Homo sapiens ACSL1, Long-chain-fatty-acid--CoA ligase 1 (entries 1 to 235 of 943)

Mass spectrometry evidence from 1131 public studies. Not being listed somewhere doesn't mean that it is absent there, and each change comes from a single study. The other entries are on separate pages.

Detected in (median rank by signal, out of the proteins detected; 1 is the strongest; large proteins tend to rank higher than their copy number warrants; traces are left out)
hepatocytes [rank 22 of 3500 (7 studies, 13 to 58)]
liver spheroids [rank 26 of 3700 (2 studies, 20 to 31)]
adipocytes [rank 41 of 3700 (2 studies, 33 to 49)]
liver [rank 51 of 4700 (21 studies, middle half 37 to 75)]
cultured adipocytes [rank 74 of 6000 (1 study)]
pericytes [rank 82 of 6500 (1 study)]
brown adipocytes [rank 60 of 3100 (1 study)]
primary hepatocytes [rank 84 of 4900 (3 studies, 72 to 130)]
pericytes (Homo sapiens with Human immunodeficiency virus 1 with Severe acute respiratory syndrome coronavirus 2) [rank 100 of 6500 (1 study)]
pericytes (Homo sapiens with Severe acute respiratory syndrome coronavirus 2) [rank 100 of 6500 (1 study)]
hepatocyte spheroids [rank 79 of 3200 (3 studies, 35 to 80)]
RMG-1 cells [rank 78 of 2500 (1 study)]
macrophages [rank 96 of 3600 (2 studies, 61 to 130)]
subcutaneous adipose tissue [rank 94 of 3100 (4 studies, 75 to 260)]
left ventricle [rank 130 of 5000 (5 studies, 110 to 230)]
kidney tubulointerstitium [rank 150 of 6800 (1 study)]
HepaRG cells [rank 87 of 2200 (3 studies, 20 to 100)]
sperm [rank 96 of 2600 (9 studies, middle half 90 to 130)]
synovial membrane [rank 160 of 7000 (1 study)]
visceral adipose tissue [rank 99 of 2300 (3 studies, 83 to 120)]
organotypic epidermis [rank 170 of 6700 (1 study)]
soleus muscle [rank 170 of 4700 (2 studies, 130 to 210)]
heart left ventricle [rank 140 of 3100 (5 studies, 74 to 390)]
left ventricle myocardium [rank 150 of 2700 (2 studies, 140 to 160)]
renal proximal tubular epithelial cells [rank 250 of 7500 (1 study)]
right ventricle myocardium [rank 150 of 2600 (1 study)]
renal proximal tubular epithelial cells (Homo sapiens with BK polyomavirus) [rank 260 of 7500 (1 study)]
left atrium [rank 220 of 5300 (1 study)]
QH cells [rank 190 of 3500 (1 study)]
pleura [rank 260 of 5500 (1 study)]
myoblasts [rank 170 of 2000 (1 study)]
NCI-H660 cells [rank 390 of 9500 (1 study)]
right atrium [rank 290 of 5200 (2 studies)]
UPMM3 cells [rank 230 of 3200 (1 study)]
tubulointerstitium [rank 140 of 1300 (1 study)]
skeletal muscle fibers [rank 200 of 2200 (7 studies, 110 to 340)]
myospheres [rank 210 of 2500 (1 study)]
low-density neutrophils [rank 240 of 3200 (1 study)]
prostate tumor orthograft (Homo sapiens with Mus musculus) [rank 230 of 3000 (1 study)]
neutrophils [rank 240 of 3100 (4 studies, 210 to 540)]
monocyte-derived macrophages [rank 260 of 3400 (11 studies, middle half 200 to 440)]
monocytes (Homo sapiens with Zika virus) [rank 240 of 2800 (1 study)]
skeletal muscle [rank 210 of 2100 (17 studies, middle half 150 to 270)]
ovarian clear cell carcinoma cells [rank 360 of 6100 (1 study)]
kidney tubular epithelial cells [rank 440 of 9200 (1 study)]
interventricular septum [rank 350 of 5400 (1 study)]
type 2 skeletal muscle fibers [rank 210 of 1900 (1 study)]
type 1 skeletal muscle fibers [rank 210 of 1900 (1 study)]
breast [rank 240 of 2600 (5 studies, 59 to 500)]
melanoma [rank 420 of 7300 (3 studies, 370 to 530)]
metastatic pancreatic ductal adenocarcinoma tumor [rank 430 of 7000 (1 study)]
heart [rank 250 of 2400 (6 studies, 180 to 840)]
enteroids [rank 410 of 6300 (1 study)]
muscle-tendon tissue [rank 280 of 3000 (1 study)]
proximal tubular epithelial cells [rank 420 of 6400 (1 study)]
UPMD2 cells [rank 300 of 3200 (1 study)]
blood neutrophils [rank 310 of 3500 (10 studies, middle half 270 to 380)]
SW480 and SW620 cells [rank 340 of 3700 (1 study)]
kidney [rank 300 of 2700 (10 studies, middle half 240 to 380)]
intestinal epithelial cell monolayers [rank 430 of 5500 (1 study)]
lymph node perfusate [rank 230 of 1500 (1 study)]
skin organoid epidermis [rank 500 of 7100 (1 study)]
microglia [rank 510 of 7200 (1 study)]
LNCaP cells [rank 420 of 5000 (8 studies, middle half 320 to 530)]
LNCaP AI cells [rank 500 of 6700 (1 study)]
MM6 cells [rank 470 of 5900 (1 study)]
MCF10A cells [rank 420 of 4500 (10 studies, middle half 310 to 690)]
iPSC-derived macrophages [rank 430 of 4500 (4 studies, 240 to 500)]
UPMM2 cells [rank 360 of 3000 (1 study)]
valve interstitial cells [rank 570 of 7600 (1 study)]
retinal pigment epithelium [rank 560 of 7100 (1 study)]
A-498 cells [rank 580 of 7400 (1 study)]
myocardium [rank 360 of 2800 (1 study)]
mammary gland [rank 210 of 950 (1 study)]
MEL202 R625G-DEG cells [rank 640 of 7900 (1 study)]
LS1034 cells [rank 650 of 7900 (1 study)]
NUGC-4 cells [rank 360 of 2300 (1 study)]
K029A cells [rank 610 of 6600 (1 study)]
Mono-Mac-6 cells [rank 590 of 6000 (1 study)]
intervertebral disc (Homo sapiens with Mycobacterium tuberculosis) [rank 290 of 1400 (1 study)]
prostate cancer organoids [rank 650 of 7100 (1 study)]
circulating osteoprogenitor cells [rank 420 of 2900 (1 study)]
BT-474 cells [rank 600 of 5800 (4 studies, 49 to 1800)]
92-1 cells [rank 430 of 2900 (1 study)]
SGBS preadipocytes [rank 400 of 2600 (1 study)]
kidney tubules [rank 580 of 5000 (1 study)]
right atrial appendage [rank 520 of 3900 (1 study)]
KM12L4a cells [rank 630 of 5600 (1 study)]
sonicate fluid [rank 440 of 2700 (1 study)]
epidermis [rank 320 of 1400 (4 studies, 170 to 900)]
trophoblast stem cells [rank 620 of 5200 (2 studies, 340 to 890)]
OV231 cells [rank 730 of 7200 (1 study)]
occipital artery [rank 560 of 4200 (1 study)]
pancreatic neuroendocrine neoplasm [rank 730 of 7000 (1 study)]
VCaP cells [rank 710 of 6300 (2 studies, 680 to 740)]
skin [rank 530 of 3400 (10 studies, middle half 260 to 630)]
cardiac microtissue [rank 520 of 3300 (1 study)]
MNT-1 cells [rank 700 of 5800 (2 studies, 550 to 840)]
VM-Cub-1 cells [rank 450 of 2400 (1 study)]
AML blasts [rank 710 of 5800 (2 studies, 660 to 760)]
MKN45 cells [rank 460 of 2400 (1 study)]
peritoneum [rank 170 of 320 (1 study)]
urothelial cells (Homo sapiens with BK polyomavirus) [rank 830 of 7500 (1 study)]
testis [rank 600 of 3900 (2 studies, 380 to 810)]
jejunal enteroids [rank 810 of 6700 (1 study)]
BT-20 cells [rank 770 of 6000 (2 studies, 580 to 960)]
urothelial cells [rank 880 of 7500 (1 study)]
NB4 cells [rank 710 of 4900 (2 studies, 200 to 1200)]
monocytes [rank 550 of 2900 (4 studies, 190 to 1200)]
skeletal muscle interstitial fluid [rank 200 of 380 (1 study)]
intestinal organoid monolayers (Homo sapiens with microbial community) [rank 830 of 6300 (1 study)]
nasal mucosa [rank 660 of 4000 (1 study)]
ovarian carcinoma [rank 690 of 4400 (1 study)]
THP-1 macrophages (Homo sapiens with Vaccinia virus) [rank 890 of 7200 (1 study)]
kidney cortex [rank 720 of 4600 (2 studies, 86 to 1300)]
pelvis [rank 780 of 5400 (1 study)]
DKFZ-BT66 cells [rank 800 of 5700 (1 study)]
THP-1 macrophages [rank 750 of 4900 (9 studies, middle half 670 to 900)]
KMS-34 cells [rank 740 of 4700 (1 study)]
iris [rank 570 of 2800 (1 study)]
monocyte-derived mature dendritic cells (Homo sapiens with Human alphaherpesvirus 1) [rank 680 of 3900 (1 study)]
KM12C cells [rank 910 of 6800 (1 study)]
skull bone marrow [rank 730 of 4300 (1 study)]
craniopharyngioma [rank 670 of 3600 (1 study)]
MDA-MB-468 cells [rank 840 of 5600 (5 studies, 380 to 1100)]
peripheral blood AML blasts [rank 840 of 5500 (1 study)]
Huh7 cells (Homo sapiens with MERS coronavirus) [rank 940 of 6900 (1 study)]
peripheral blood leukemia cells [rank 860 of 5600 (3 studies, 840 to 1000)]
SK-MEL-28 cells [rank 960 of 7000 (2 studies, 700 to 1200)]
OECM-1 cells [rank 940 of 6700 (1 study)]
epithelium overlying fibroblastic foci [rank 580 of 2500 (1 study)]
coronary artery smooth muscle cells [rank 740 of 4000 (1 study)]
U1 cells (Homo sapiens with Human immunodeficiency virus 1) [rank 940 of 6400 (1 study)]
olfactory neuroepithelial cells [rank 640 of 2900 (1 study)]
SK-N-BE(2) cells (Homo sapiens with Human alphaherpesvirus 3) [rank 880 of 5600 (1 study)]
monocyte-derived mature dendritic cells (Homo sapiens with Human alphaherpesvirus 2) [rank 740 of 3900 (1 study)]
mature monocyte-derived dendritic cells [rank 740 of 3800 (1 study)]
iPSC-derived microglia [rank 830 of 4800 (4 studies, 160 to 1300)]
mature monocyte-derived dendritic cells (Homo sapiens with human herpesvirus 1) [rank 740 of 3800 (1 study)]
OCI-AML3 cells [rank 790 of 4300 (3 studies, 440 to 1800)]
SKM-1 cells [rank 930 of 6000 (1 study)]
bile duct [rank 820 of 4600 (1 study)]
EOL-1 cells [rank 930 of 5900 (1 study)]
MCF7 and T47D cells [rank 1100 of 7400 (1 study)]
adrenal gland [rank 990 of 6300 (3 studies, 820 to 1100)]
PL-21 cells [rank 940 of 5700 (1 study)]
HCCLM3 cells [rank 960 of 5800 (1 study)]
monocyte-derived mature dendritic cells [rank 780 of 3900 (1 study)]
anterior lens capsule [rank 930 of 5500 (1 study)]
iPSC-derived retinal pigment epithelium [rank 1100 of 7600 (1 study)]
SW1463 cells [rank 1200 of 8600 (1 study)]
LS180 cells [rank 1300 of 11000 (1 study)]
SD-1 cells [rank 970 of 5700 (1 study)]
prostate cancer cells [rank 980 of 5500 (2 studies, 290 to 1700)]
SK-MEL-239 cells [rank 900 of 4700 (1 study)]
vertebra [rank 1000 of 5700 (1 study)]
myotubes [rank 640 of 2300 (2 studies, 130 to 1200)]
THP-1 cells (Homo sapiens with Mycobacterium marinum) [rank 740 of 3100 (1 study)]
lung tumor [rank 920 of 4700 (5 studies, 570 to 1900)]
peripheral blood mononuclear cells [rank 1000 of 6100 (4 studies, 940 to 2300)]
stem cell-derived cardiomyocyte aggregates [rank 850 of 4000 (1 study)]
astrocytes (Homo sapiens with Human immunodeficiency virus 1 with Severe acute respiratory syndrome coronavirus 2) [rank 1000 of 5600 (1 study)]
glioma stem cells [rank 1100 of 7000 (3 studies, 1100 to 2700)]
SaOS-2 cells [rank 1100 of 7000 (1 study)]
mature monocyte-derived dendritic cells (Homo sapiens with human herpesvirus 2) [rank 840 of 3800 (1 study)]
KM12SM cells [rank 1100 of 6700 (1 study)]
bone marrow leukemic blasts [rank 640 of 2200 (1 study)]
Huh1 cells [rank 1100 of 5900 (2 studies, 610 to 1500)]
induced hepatocytes [rank 1100 of 5900 (1 study)]
lymphoblastoid cells [rank 840 of 3600 (2 studies, 780 to 890)]
adrenal medulla [rank 690 of 2400 (1 study)]
intermediate monocytes [rank 900 of 4100 (1 study)]
pancreatic β-like cell spheroids [rank 680 of 2400 (1 study)]
SK-N-BE(2) cells [rank 1200 of 6600 (2 studies, 800 to 1500)]
U937 cells [rank 1000 of 5400 (6 studies, 600 to 1200)]
osteosarcoma cells [rank 1200 of 7100 (1 study)]
pelvis bone marrow [rank 1100 of 5500 (1 study)]
glomeruli [rank 800 of 3100 (2 studies, 130 to 1500)]
luminal progenitor cells [rank 1100 of 5800 (1 study)]
patient-derived tumoroids [rank 1200 of 6600 (1 study)]
oral squamous cell carcinoma [rank 970 of 4600 (1 study)]
MKL-1 cells (Homo sapiens with Merkel cell polyomavirus) [rank 900 of 3900 (1 study)]
cultured breast cell line [rank 1200 of 6900 (1 study)]
GP2d cells [rank 1200 of 6200 (1 study)]
granulosa cells [rank 930 of 4000 (4 studies, 730 to 2000)]
pancreatic stroma [rank 1100 of 5300 (1 study)]
glomerulus [rank 770 of 2700 (2 studies, 540 to 1000)]
gingival crevicular fluid (Homo sapiens with microbial community) [rank 740 of 2500 (1 study)]
Huh7 cells (Homo sapiens with SARS coronavirus) [rank 1200 of 6500 (1 study)]
imBMEP-A cells [rank 890 of 3500 (1 study)]
KCNR cells [rank 1400 of 8700 (1 study)]
tumor-associated macrophages [rank 1000 of 4700 (2 studies, 260 to 1800)]
SK-BR-3 cells [rank 1100 of 5600 (3 studies, 710 to 3800)]
Merkel cell carcinoma xenograft tumor (Homo sapiens with Mus musculus) [rank 1600 of 11000 (1 study)]
olfactory mucosa [rank 870 of 3300 (1 study)]
sputum [rank 720 of 2200 (2 studies, 250 to 1200)]
tumor pericytes [rank 1100 of 5600 (1 study)]
MV4-11 cells [rank 1200 of 6300 (6 studies, 470 to 2500)]
astrocytes (Homo sapiens with Severe acute respiratory syndrome coronavirus 2) [rank 1200 of 5600 (1 study)]
osteoblasts [rank 1300 of 7100 (1 study)]
hepatic stellate cells [rank 1200 of 6400 (1 study)]
hippocampal graft (Homo sapiens with Mus musculus) [rank 1400 of 7600 (1 study)]
pancreatic cancer cells [rank 1200 of 6300 (3 studies, 600 to 4200)]
TT cells [rank 1400 of 8100 (1 study)]
HPAC cells [rank 1200 of 6100 (1 study)]
NUGC cells [rank 750 of 2200 (1 study)]
alveoli [rank 590 of 1400 (1 study)]
vertebral bone marrow [rank 440 of 760 (1 study)]
LUHMES cells [rank 1100 of 4700 (2 studies, 920 to 1300)]
LN-229 cells [rank 860 of 2900 (1 study)]
3D bone model [rank 930 of 3300 (1 study)]
DKFZ-BT40 cells [rank 1200 of 5600 (1 study)]
HepAD38 cells [rank 1100 of 4400 (1 study)]
skeletal muscle myotubes [rank 940 of 3400 (2 studies, 380 to 1500)]
prostate [rank 1100 of 4700 (2 studies, 1000 to 1200)]
SeAx cells [rank 960 of 3500 (1 study)]
NCI-H292 cells [rank 740 of 2000 (1 study)]
CD34+ hematopoietic stem/progenitor cells [rank 1400 of 7000 (1 study)]
lung alveoli [rank 680 of 1700 (1 study)]
skull [rank 1100 of 4200 (2 studies, 1000 to 1100)]
RERF-LC-KJ cells [rank 940 of 3300 (1 study)]
oocytes [rank 720 of 1900 (1 study)]
Calu-3 cells [rank 1400 of 7400 (2 studies, 1300 to 1600)]
colon submucosa/wall [rank 920 of 3000 (1 study)]
Calu-3 cells (Homo sapiens with Severe acute respiratory syndrome coronavirus 2) [rank 1400 of 7400 (4 studies, 1200 to 1600)]
RKO cells [rank 1200 of 5200 (9 studies, middle half 1100 to 1400)]
iPSC-derived cortical neurons [rank 1200 of 5500 (2 studies, 1100 to 1400)]
SU.86.86 cells [rank 1500 of 7900 (1 study)]
fibroblasts (Homo sapiens with Human betaherpesvirus 5) [rank 1400 of 6900 (1 study)]
HFFF-TERT fibroblasts (Homo sapiens with Human betaherpesvirus 5) [rank 1400 of 7000 (2 studies, 1200 to 1600)]
metastatic tumor [rank 780 of 2100 (1 study)]
C1R cells [rank 810 of 2200 (1 study)]
jejunal enterocytes [rank 1300 of 6200 (1 study)]
lung [rank 1100 of 4000 (8 studies, middle half 620 to 1300)]
esophagus [rank 1000 of 3400 (5 studies, 970 to 2000)]